Bordetella pertussis BP3237 (Binding-protein-dependent transport protein (Periplasmic))

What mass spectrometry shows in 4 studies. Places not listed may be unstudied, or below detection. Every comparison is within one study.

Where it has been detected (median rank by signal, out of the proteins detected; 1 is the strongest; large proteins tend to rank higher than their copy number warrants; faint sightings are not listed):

* cultured cells — no. 1100 of 1900 (2 studies, 560 to 1600)

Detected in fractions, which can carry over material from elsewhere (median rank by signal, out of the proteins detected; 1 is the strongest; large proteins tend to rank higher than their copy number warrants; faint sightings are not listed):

* cultured cells, culture medium — no. 160 of 710 (1 study)

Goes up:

* Bordetella pertussis Tohama I cultured in Steiner-Scholte medium | hfq deletion vs wild type, both in iron-replete medium | quantified only in hfq mutant iron-replete (n=4)
* Bordetella pertussis Tohama I bacterial cells grown in Stainer-Scholte medium | JN1 rplN 5'-UTR mutant vs wild type | 2.4× (n=3)
* TCA-precipitated culture supernatant of Bordetella pertussis Tohama I grown in Stainer-Scholte medium | JN1 rplN 5'-UTR mutant vs wild type | 2.1× (n=3)

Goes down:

* Bordetella pertussis Tohama I cultured in Steiner-Scholte medium | hfq deletion vs wild type, both in iron-depleted medium | quantified only in WT iron-depleted (n=4)
* Bordetella pertussis Tohama I cultured in Steiner-Scholte medium | iron-depleted vs iron-replete medium, hfq mutant | quantified only in hfq mutant iron-replete (n=4)
* Bordetella pertussis Tohama I cells from batch bioreactor cultures in chemically defined Stainer-Scholte-derived medium | 18 h 45 min vs 12 h of batch culture | 1.8× (n=3)